## Equus caballus LGALS3 Galectin

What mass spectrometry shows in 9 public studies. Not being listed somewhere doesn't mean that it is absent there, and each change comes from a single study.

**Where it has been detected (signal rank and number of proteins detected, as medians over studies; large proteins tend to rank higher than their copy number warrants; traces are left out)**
- common digital extensor tendon [rank 150 of 3800 (1 study)]
- superficial digital flexor tendon [rank 180 of 4600 (1 study)]
- deep digital flexor tendon [rank 220 of 3900 (1 study)]
- articular cartilage [rank 360 of 3000 (1 study)]
- endometrium [rank 340 of 2000 (1 study)]
- synovial fluid [rank 320 of 670 (1 study)]
- left atrium [rank 750 of 3100 (3 studies, 400 to 2300)]
- myofibroblasts [rank 820 of 3200 (1 study)]
- right atrium [rank 1000 of 3900 (2 studies, 760 to 1300)]
- right ventricle [rank 1800 of 4600 (1 study)]
- left ventricle [rank 1700 of 3600 (2 studies, 1300 to 2100)]

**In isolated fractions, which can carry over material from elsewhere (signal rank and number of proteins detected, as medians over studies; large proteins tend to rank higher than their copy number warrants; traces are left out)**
- blood plasma, depleted of abundant proteins [rank 260 of 930 (1 study)]